## Clostridioides difficile CD630_12190 (DUF3866 family protein) [Q18B83]

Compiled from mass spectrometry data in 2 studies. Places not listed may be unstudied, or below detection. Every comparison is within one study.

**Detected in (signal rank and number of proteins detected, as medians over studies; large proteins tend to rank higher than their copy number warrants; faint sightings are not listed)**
* cultured cells (Clostridioides difficile with Agathobacter rectalis): #180 of 1700 (1 study)
* cultured cells: #410 of 1700 (2 studies, 300 to 520)

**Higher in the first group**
* co-culture with Agathobacter rectalis vs mono-culture [Clostridioides difficile 630 grown anaerobically in mGAM medium]: 1.9x (n=4)